Danio rerio GrpE protein homolog (grpel1)

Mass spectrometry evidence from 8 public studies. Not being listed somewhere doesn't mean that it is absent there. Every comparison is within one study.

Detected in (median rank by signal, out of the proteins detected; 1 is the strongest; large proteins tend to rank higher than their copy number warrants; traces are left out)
- liver | no. 590 of 5200 (1 study)
- ventricle | no. 650 of 5000 (1 study)
- atrium | no. 840 of 5300 (1 study)
- sperm | no. 800 of 4700 (1 study)
- eye | no. 750 of 2700 (1 study)
- endothelial cells | no. 720 of 2000 (1 study)
- larval trunk | no. 1700 of 5700 (1 study)
- PAC2 cells | no. 2300 of 6400 (1 study)
- embryo | no. 1900 of 3800 (1 study)

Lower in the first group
- bbs1 knockout vs wild type, in whole eyes of adult zebrafish: 2.1-fold (n=4)
- day 18 (early stationary phase) vs day 7 (mid-exponential phase), in zebrafish PAC2 embryonic cell line cultured cells: 2.6-fold (n=3)